**Saccharomyces cerevisiae HAP3 (Transcriptional activator HAP3)**

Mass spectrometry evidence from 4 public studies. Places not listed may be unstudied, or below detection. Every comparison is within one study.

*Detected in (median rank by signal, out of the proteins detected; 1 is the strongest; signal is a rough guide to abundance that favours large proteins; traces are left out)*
cultured cells — #2300 of 4000 (3 studies, 2200 to 3000)

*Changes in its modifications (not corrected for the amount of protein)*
S12 phosphorylation (P13434): nitrogen starvation vs exponential growth, wild type, in Saccharomyces cerevisiae wild-type cells grown in synthetic dextrose complete medium: 1.6x higher (n=6)
T11 phosphorylation (P13434): nitrogen starvation vs exponential growth, wild type, in Saccharomyces cerevisiae wild-type cells grown in synthetic dextrose complete medium: 1.6x higher (n=6)